Title: Proteins in the organelle fraction of Sendai virus-infected human fibroblasts [1-238 of 6686]

Fibroblasts from human were infected with Sendai virus, a paramyxovirus that activates RIG-I-like receptor signalling through the mitochondrial adaptor MAVS. The cells were then fractionated, and this page describes the membrane-rich organelle fraction.

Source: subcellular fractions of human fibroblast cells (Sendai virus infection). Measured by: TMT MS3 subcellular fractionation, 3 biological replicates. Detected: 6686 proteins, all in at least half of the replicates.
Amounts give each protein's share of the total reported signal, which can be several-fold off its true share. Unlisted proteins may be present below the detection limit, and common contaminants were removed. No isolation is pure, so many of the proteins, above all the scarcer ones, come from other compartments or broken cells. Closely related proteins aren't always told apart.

Rank	Gene	Accession	Description	Organism	Abundance (%)
1	AHNAK	Q09666	Neuroblast differentiation-associated protein AHNAK	Homo sapiens	1.5
2	PLEC	Q15149	Plectin	Homo sapiens	0.61
3	GAPDH	P04406	Glyceraldehyde-3-phosphate dehydrogenase	Homo sapiens	0.46
4	MYOF	Q9NZM1	Myoferlin	Homo sapiens	0.45
5	DYNC1H1	Q14204	Cytoplasmic dynein 1 heavy chain 1	Homo sapiens	0.42
6	MYH9	P35579	Myosin-9	Homo sapiens	0.37
7	COL6A3	P12111	Collagen alpha-3(VI) chain	Homo sapiens	0.37
8	FLNA	P21333	Filamin-A	Homo sapiens	0.34
9	VIM	P08670	Vimentin	Homo sapiens	0.3
10	HSPA5	P11021	Endoplasmic reticulum chaperone BiP	Homo sapiens	0.29
11	HSP90B1	P14625	Endoplasmin	Homo sapiens	0.29
12	EEF1A1	P68104	Elongation factor 1-alpha 1	Homo sapiens	0.27
13	GCN1	Q92616	Stalled ribosome sensor GCN1	Homo sapiens	0.26
14	MAP4	P27816	Microtubule-associated protein 4	Homo sapiens	0.25
15	EEF2	P13639	Elongation factor 2	Homo sapiens	0.25
16	MAP1B	P46821	Microtubule-associated protein 1B	Homo sapiens	0.25
17	GOLGB1	Q14789	Golgin subfamily B member 1	Homo sapiens	0.24
18	MACF1	Q9UPN3	Microtubule-actin cross-linking factor 1, isoforms 1/2/3/4/5	Homo sapiens	0.24
19	DST	Q03001	Dystonin	Homo sapiens	0.24
20	CALR	P27797	Calreticulin	Homo sapiens	0.23
21	ANXA2	P07355	Annexin A2	Homo sapiens	0.23
22	FN1	P02751	Fibronectin	Homo sapiens	0.23
23	HSPD1	P10809	60 kDa heat shock protein, mitochondrial	Homo sapiens	0.22
24	SPTAN1	Q13813	Spectrin alpha chain, non-erythrocytic 1	Homo sapiens	0.21
25	ACTA2	P62736	Actin, aortic smooth muscle	Homo sapiens	0.21
26	RRBP1	Q9P2E9	Ribosome-binding protein 1	Homo sapiens	0.2
27	CKAP5	Q14008	Cytoskeleton-associated protein 5	Homo sapiens	0.2
28	VCL	P18206	Vinculin	Homo sapiens	0.2
29	HDLBP	Q00341	Vigilin	Homo sapiens	0.2
30	LRP1	Q07954	Prolow-density lipoprotein receptor-related protein 1	Homo sapiens	0.19
31	SPTBN1	Q01082	Spectrin beta chain, non-erythrocytic 1	Homo sapiens	0.19
32	P4HB	P07237	Protein disulfide-isomerase	Homo sapiens	0.19
33	MTHFD1	P11586	C-1-tetrahydrofolate synthase, cytoplasmic	Homo sapiens	0.18
34	ANPEP	P15144	Aminopeptidase N	Homo sapiens	0.18
35	SERPINH1	P50454	Serpin H1	Homo sapiens	0.18
36	TLN1	Q9Y490	Talin-1	Homo sapiens	0.18
37	HSPA9	P38646	Stress-70 protein, mitochondrial	Homo sapiens	0.18
38	EIF3A	Q14152	Eukaryotic translation initiation factor 3 subunit A	Homo sapiens	0.18
39	MSN	P26038	Moesin	Homo sapiens	0.17
40	ALDOA	P04075	Fructose-bisphosphate aldolase A	Homo sapiens	0.17
41	FLNC	Q14315	Filamin-C	Homo sapiens	0.17
42	RPS3	P23396	Small ribosomal subunit protein uS3	Homo sapiens	0.16
43	UTRN	P46939	Utrophin	Homo sapiens	0.16
44	COL12A1	Q99715	Collagen alpha-1(XII) chain	Homo sapiens	0.16
45	EIF4G1	Q04637	Eukaryotic translation initiation factor 4 gamma 1	Homo sapiens	0.16
46	PDIA4	P13667	Protein disulfide-isomerase A4	Homo sapiens	0.15
47	CLTC	Q00610	Clathrin heavy chain 1	Homo sapiens	0.15
48	HSPA8	P11142	Heat shock cognate 71 kDa protein	Homo sapiens	0.15
49	CANX	P27824	Calnexin	Homo sapiens	0.14
50	TNC	P24821	Tenascin	Homo sapiens	0.14
51	PDIA3	P30101	Protein disulfide-isomerase A3	Homo sapiens	0.14
52	CKAP4	Q07065	Cytoskeleton-associated protein 4	Homo sapiens	0.14
53	EHD2	Q9NZN4	EH domain-containing protein 2	Homo sapiens	0.14
54	ATP1A1	P05023	Sodium/potassium-transporting ATPase subunit alpha-1	Homo sapiens	0.14
55	EEA1	Q15075	Early endosome antigen 1	Homo sapiens	0.14
56	RPL3	P39023	Large ribosomal subunit protein uL3	Homo sapiens	0.14
57	LRPPRC	P42704	Leucine-rich PPR motif-containing protein, mitochondrial	Homo sapiens	0.13
58	RPN1	P04843	Dolichyl-diphosphooligosaccharide--protein glycosyltransferase subunit 1	Homo sapiens	0.13
59	SND1	Q7KZF4	Staphylococcal nuclease domain-containing protein 1	Homo sapiens	0.13
60	PA2G4	Q9UQ80	Proliferation-associated protein 2G4	Homo sapiens	0.13
61	RPS3A	P61247	Small ribosomal subunit protein eS1	Homo sapiens	0.13
62	IQGAP1	P46940	Ras GTPase-activating-like protein IQGAP1	Homo sapiens	0.13
63	EZR	P15311	Ezrin	Homo sapiens	0.13
64	GOLGA4	Q13439	Golgin subfamily A member 4	Homo sapiens	0.13
65	DNAJC13	O75165	DnaJ homolog subfamily C member 13	Homo sapiens	0.12
66	ITGB1	P05556	Integrin beta-1	Homo sapiens	0.12
67	THBS1	P07996	Thrombospondin-1	Homo sapiens	0.12
68	ATP5F1B	P06576	ATP synthase F(1) complex subunit beta, mitochondrial	Homo sapiens	0.12
69	KTN1	Q86UP2	Kinectin	Homo sapiens	0.12
70	ACTG1	P63261	Actin, cytoplasmic 2	Homo sapiens	0.12
71	IGF2R	P11717	Cation-independent mannose-6-phosphate receptor	Homo sapiens	0.12
72	RPL5	P46777	Large ribosomal subunit protein uL18	Homo sapiens	0.12
73	SACS	Q9NZJ4	Sacsin	Homo sapiens	0.12
74	GANAB	Q14697	Neutral alpha-glucosidase AB	Homo sapiens	0.12
75	EEF1A2	Q05639	Elongation factor 1-alpha 2	Homo sapiens	0.11
76	RPL4	P36578	Large ribosomal subunit protein uL4	Homo sapiens	0.11
77	MVP	Q14764	Major vault protein	Homo sapiens	0.11
78	ATP2A2	P16615	Sarcoplasmic/endoplasmic reticulum calcium ATPase 2	Homo sapiens	0.11
79	CALU	O43852	Calumenin	Homo sapiens	0.11
80	PKM	P14618	Pyruvate kinase PKM	Homo sapiens	0.11
81	HSP90AA1	P07900	Heat shock protein HSP 90-alpha	Homo sapiens	0.11
82	MYO1C	O00159	Unconventional myosin-Ic	Homo sapiens	0.11
83	TRIP11	Q15643	Thyroid receptor-interacting protein 11	Homo sapiens	0.11
84	EEF1G	P26641	Elongation factor 1-gamma	Homo sapiens	0.11
85	DDX3X	O00571	ATP-dependent RNA helicase DDX3X	Homo sapiens	0.11
86	CAVIN1	Q6NZI2	Caveolae-associated protein 1	Homo sapiens	0.11
87	GLG1	Q92896	Golgi apparatus protein 1	Homo sapiens	0.11
88	CALD1	Q05682	Caldesmon	Homo sapiens	0.11
89	CCT5	P48643	T-complex protein 1 subunit epsilon	Homo sapiens	0.11
90	VDAC1	P21796	Non-selective voltage-gated ion channel VDAC1	Homo sapiens	0.11
91	ACTN1	P12814	Alpha-actinin-1	Homo sapiens	0.1
92	CNOT1	A5YKK6	CCR4-NOT transcription complex subunit 1	Homo sapiens	0.1
93	HADHA	P40939	Trifunctional enzyme subunit alpha, mitochondrial	Homo sapiens	0.1
94	UACA	Q9BZF9	Uveal autoantigen with coiled-coil domains and ankyrin repeats	Homo sapiens	0.1
95	TFRC	P02786	Transferrin receptor protein 1	Homo sapiens	0.1
96	N	Q07097	Nucleoprotein	Sendai virus	0.1
97	RPS2	P15880	Small ribosomal subunit protein uS5	Homo sapiens	0.1
98	G3BP1	Q13283	Ras GTPase-activating protein-binding protein 1	Homo sapiens	0.1
99	MDH2	P40926	Malate dehydrogenase, mitochondrial	Homo sapiens	0.099
100	RPL10A	P62906	Large ribosomal subunit protein uL1	Homo sapiens	0.099
101	PRKDC	P78527	DNA-dependent protein kinase catalytic subunit	Homo sapiens	0.098
102	PABPC4	Q13310	Polyadenylate-binding protein 4	Homo sapiens	0.098
103	FKBP10	Q96AY3	Peptidyl-prolyl cis-trans isomerase FKBP10	Homo sapiens	0.097
104	AP2B1	P63010	AP-2 complex subunit beta	Homo sapiens	0.096
105	PABPC1	P11940	Polyadenylate-binding protein 1	Homo sapiens	0.096
106	PRRC2C	Q9Y520	Protein PRRC2C	Homo sapiens	0.096
107	PRKCSH	P14314	Glucosidase 2 subunit beta	Homo sapiens	0.096
108	MYLK	Q15746	Myosin light chain kinase, smooth muscle	Homo sapiens	0.095
109	MAP1A	P78559	Microtubule-associated protein 1A	Homo sapiens	0.095
110	ATP5F1A	P25705	ATP synthase F(1) complex subunit alpha, mitochondrial	Homo sapiens	0.094
111	RPS4X	P62701	Small ribosomal subunit protein eS4, X isoform	Homo sapiens	0.094
112	EPB41L2	O43491	Band 4.1-like protein 2	Homo sapiens	0.093
113	MYH10	P35580	Myosin-10	Homo sapiens	0.093
114	RACK1	P63244	Small ribosomal subunit protein RACK1	Homo sapiens	0.093
115	UPF1	Q92900	Regulator of nonsense transcripts 1	Homo sapiens	0.092
116	TAGLN	Q01995	Transgelin	Homo sapiens	0.091
117	CCT3	P49368	T-complex protein 1 subunit gamma	Homo sapiens	0.091
118	CCT8	P50990	T-complex protein 1 subunit theta	Homo sapiens	0.091
119	PPIB	P23284	Peptidyl-prolyl cis-trans isomerase B	Homo sapiens	0.091
120	PARP14	Q460N5	Protein mono-ADP-ribosyltransferase PARP14	Homo sapiens	0.09
121	MME	P08473	Neprilysin	Homo sapiens	0.089
122	EIF4G2	P78344	Eukaryotic translation initiation factor 4 gamma 2	Homo sapiens	0.088
123	LMO7	Q8WWI1	LIM domain only protein 7	Homo sapiens	0.088
124	SERBP1	Q8NC51	SERPINE1 mRNA-binding protein 1	Homo sapiens	0.087
125	SEPTIN2	Q15019	Septin-2	Homo sapiens	0.087
126	HYOU1	Q9Y4L1	Hypoxia up-regulated protein 1	Homo sapiens	0.087
127	VCP	P55072	Transitional endoplasmic reticulum ATPase	Homo sapiens	0.086
128	MYO1B	O43795	Unconventional myosin-Ib	Homo sapiens	0.086
129	SEPTIN9	Q9UHD8	Septin-9	Homo sapiens	0.086
130	CCT2	P78371	T-complex protein 1 subunit beta	Homo sapiens	0.085
131	COL1A1	P02452	Collagen alpha-1(I) chain	Homo sapiens	0.085
132	COPA	P53621	Coatomer subunit alpha	Homo sapiens	0.084
133	RPL7A	P62424	Large ribosomal subunit protein eL8	Homo sapiens	0.083
134	RPL23	P62829	Large ribosomal subunit protein uL14	Homo sapiens	0.083
135	ALCAM	Q13740	CD166 antigen	Homo sapiens	0.083
136	AP2A1	O95782	AP-2 complex subunit alpha-1	Homo sapiens	0.083
137	RPL17	P18621	Large ribosomal subunit protein uL22	Homo sapiens	0.083
138	RPL21	P46778	Large ribosomal subunit protein eL21	Homo sapiens	0.082
139	ASCC3	Q8N3C0	Activating signal cointegrator 1 complex subunit 3	Homo sapiens	0.082
140	ESYT1	Q9BSJ8	Extended synaptotagmin-1	Homo sapiens	0.082
141	ATP2B1	P20020	Plasma membrane calcium-transporting ATPase 1	Homo sapiens	0.082
142	CTNND1	O60716	Catenin delta-1	Homo sapiens	0.081
143	FAT1	Q14517	Protocadherin Fat 1	Homo sapiens	0.081
144	RPL10	P27635	Large ribosomal subunit protein uL16	Homo sapiens	0.081
145	UGGT1	Q9NYU2	UDP-glucose:glycoprotein glucosyltransferase 1	Homo sapiens	0.081
146	DDX1	Q92499	ATP-dependent RNA helicase DDX1	Homo sapiens	0.08
147	CD44	P16070	CD44 antigen	Homo sapiens	0.08
148	SYNCRIP	O60506	Heterogeneous nuclear ribonucleoprotein Q	Homo sapiens	0.08
149	CORO1C	Q9ULV4	Coronin-1C	Homo sapiens	0.08
150	RPL24	P83731	Large ribosomal subunit protein eL24	Homo sapiens	0.08
151	ATL3	Q6DD88	Atlastin-3	Homo sapiens	0.08
152	RPS9	P46781	Small ribosomal subunit protein uS4	Homo sapiens	0.08
153	PRDX1	Q06830	Peroxiredoxin-1	Homo sapiens	0.079
154	ITGAV	P06756	Integrin alpha-V	Homo sapiens	0.078
155	EEF1B2	P24534	Elongation factor 1-beta	Homo sapiens	0.078
156	LMNA	P02545	Prelamin-A/C	Homo sapiens	0.078
157	COL1A2	P08123	Collagen alpha-2(I) chain	Homo sapiens	0.078
158	EIF5B	O60841	Eukaryotic translation initiation factor 5B	Homo sapiens	0.077
159	COL6A1	P12109	Collagen alpha-1(VI) chain	Homo sapiens	0.076
160	RPL7	P18124	Large ribosomal subunit protein uL30	Homo sapiens	0.076
161	RPS23	P62266	Small ribosomal subunit protein uS12	Homo sapiens	0.076
162	RPL8	P62917	Large ribosomal subunit protein uL2	Homo sapiens	0.076
163	FARSB	Q9NSD9	Phenylalanine--tRNA ligase beta subunit	Homo sapiens	0.075
164	SEC23A	Q15436	Protein transport protein Sec23A	Homo sapiens	0.075
165	EIF3C	Q99613	Eukaryotic translation initiation factor 3 subunit C	Homo sapiens	0.075
166	LAMC1	P11047	Laminin subunit gamma-1	Homo sapiens	0.075
167	TCP1	P17987	T-complex protein 1 subunit alpha	Homo sapiens	0.074
168	FLNB	O75369	Filamin-B	Homo sapiens	0.074
169	COL6A2	P12110	Collagen alpha-2(VI) chain	Homo sapiens	0.074
170	CAPRIN1	Q14444	Caprin-1	Homo sapiens	0.073
171	RPL13A	P40429	Large ribosomal subunit protein uL13	Homo sapiens	0.073
172	RPL14	P50914	Large ribosomal subunit protein eL14	Homo sapiens	0.073
173	CAST	P20810	Calpastatin	Homo sapiens	0.073
174	CTNNA1	P35221	Catenin alpha-1	Homo sapiens	0.073
175	TUFM	P49411	Elongation factor Tu, mitochondrial	Homo sapiens	0.073
176	EIF2S2	P20042	Eukaryotic translation initiation factor 2 subunit 2	Homo sapiens	0.072
177	H4C1	P62805	Histone H4	Homo sapiens	0.072
178	RPSA	P08865	Small ribosomal subunit protein uS2	Homo sapiens	0.072
179	HEXB	P07686	Beta-hexosaminidase subunit beta	Homo sapiens	0.072
180	HK1	P19367	Hexokinase-1	Homo sapiens	0.072
181	GLUD1	P00367	Glutamate dehydrogenase 1, mitochondrial	Homo sapiens	0.071
182	CTSB	P07858	Cathepsin B	Homo sapiens	0.071
183	PSAP	P07602	Prosaposin	Homo sapiens	0.071
184	RPL9	P32969	Large ribosomal subunit protein uL6	Homo sapiens	0.071
185	EPRS1	P07814	Bifunctional glutamate/proline--tRNA ligase	Homo sapiens	0.07
186	RPL23A	P62750	Large ribosomal subunit protein uL23	Homo sapiens	0.07
187	ABCE1	P61221	ATP-binding cassette sub-family E member 1	Homo sapiens	0.07
188	LARP1	Q6PKG0	La-related protein 1	Homo sapiens	0.07
189	ACTN4	O43707	Alpha-actinin-4	Homo sapiens	0.07
190	TMED10	P49755	Transmembrane emp24 domain-containing protein 10	Homo sapiens	0.07
191	RPS17	P08708	Small ribosomal subunit protein eS17	Homo sapiens	0.069
192	RPS24	P62847	Small ribosomal subunit protein eS24	Homo sapiens	0.069
193	LIMA1	Q9UHB6	LIM domain and actin-binding protein 1	Homo sapiens	0.069
194	BCAP31	P51572	B-cell receptor-associated protein 31	Homo sapiens	0.069
195	RPL32	P62910	Large ribosomal subunit protein eL32	Homo sapiens	0.069
196	CCT4	P50991	T-complex protein 1 subunit delta	Homo sapiens	0.068
197	RPS10	P46783	Small ribosomal subunit protein eS10	Homo sapiens	0.068
198	NSF	P46459	Vesicle-fusing ATPase	Homo sapiens	0.068
199	CCT7	Q99832	T-complex protein 1 subunit eta	Homo sapiens	0.068
200	EIF3B	P55884	Eukaryotic translation initiation factor 3 subunit B	Homo sapiens	0.068
201	DOCK10	Q96BY6	Dedicator of cytokinesis protein 10	Homo sapiens	0.068
202	ZC3HAV1	Q7Z2W4	Zinc finger CCCH-type antiviral protein 1	Homo sapiens	0.068
203	SMC4	Q9NTJ3	Structural maintenance of chromosomes protein 4	Homo sapiens	0.068
204	IPO5	O00410	Importin-5	Homo sapiens	0.068
205	FAM120A	Q9NZB2	Constitutive coactivator of PPAR-gamma-like protein 1	Homo sapiens	0.067
206	DOCK7	Q96N67	Dedicator of cytokinesis protein 7	Homo sapiens	0.067
207	IMMT	Q16891	MICOS complex subunit MIC60	Homo sapiens	0.067
208	TRIO	O75962	Triple functional domain protein	Homo sapiens	0.067
209	NOMO2	Q5JPE7	BOS complex subunit NOMO2	Homo sapiens	0.067
210	ACSL4	O60488	Long-chain-fatty-acid--CoA ligase 4	Homo sapiens	0.067
211	RANBP2	P49792	E3 SUMO-protein ligase RanBP2	Homo sapiens	0.066
212	GALNT2	Q10471	Polypeptide N-acetylgalactosaminyltransferase 2	Homo sapiens	0.066
213	ASPH	Q12797	Aspartyl/asparaginyl beta-hydroxylase	Homo sapiens	0.065
214	ACO2	Q99798	Aconitate hydratase, mitochondrial	Homo sapiens	0.065
215	FASN	P49327	Fatty acid synthase	Homo sapiens	0.065
216	EIF3D	O15371	Eukaryotic translation initiation factor 3 subunit D	Homo sapiens	0.065
217	FBN1	P35555	Fibrillin-1	Homo sapiens	0.065
218	RPS15	P62841	Small ribosomal subunit protein uS19	Homo sapiens	0.065
219	VAPA	Q9P0L0	Vesicle-associated membrane protein-associated protein A	Homo sapiens	0.065
220	P4HA1	P13674	Prolyl 4-hydroxylase subunit alpha-1	Homo sapiens	0.064
221	RPN2	P04844	Dolichyl-diphosphooligosaccharide--protein glycosyltransferase subunit 2	Homo sapiens	0.064
222	PLS3	P13797	Plastin-3	Homo sapiens	0.064
223	RPLP0P6	Q8NHW5	Putative ribosomal protein uL10-like	Homo sapiens	0.064
224	EEF1D	P29692	Elongation factor 1-delta	Homo sapiens	0.064
225	RPL6	Q02878	Large ribosomal subunit protein eL6	Homo sapiens	0.064
226	MYO5A	Q9Y4I1	Unconventional myosin-Va	Homo sapiens	0.064
227	RPS19	P39019	Small ribosomal subunit protein eS19	Homo sapiens	0.064
228	ACSL3	O95573	Fatty acid CoA ligase Acsl3	Homo sapiens	0.063
229	ROCK2	O75116	Rho-associated protein kinase 2	Homo sapiens	0.063
230	UBR4	Q5T4S7	E3 ubiquitin-protein ligase UBR4	Homo sapiens	0.063
231	SKIC3	Q6PGP7	Superkiller complex protein 3	Homo sapiens	0.063
232	NNT	Q13423	NAD(P) transhydrogenase, mitochondrial	Homo sapiens	0.063
233	NCKAP1	Q9Y2A7	Nck-associated protein 1	Homo sapiens	0.062
234	PLOD1	Q02809	Procollagen-lysine,2-oxoglutarate 5-dioxygenase 1	Homo sapiens	0.062
235	IFIT3	O14879	Interferon-induced protein with tetratricopeptide repeats 3	Homo sapiens	0.061
236	RPS6	P62753	Small ribosomal subunit protein eS6	Homo sapiens	0.061
237	RAB1A	P62820	Ras-related protein Rab-1A	Homo sapiens	0.061
238	RPS8	P62241	Small ribosomal subunit protein eS8	Homo sapiens	0.061

ER proteins (BiP, endoplasmin, calreticulin, calnexin, PDIs), golgin B1 and mitochondrial chaperones are prominent, but abundant cytoskeletal and cytosolic proteins such as AHNAK, plectin and GAPDH rank higher, so the fraction is not pure.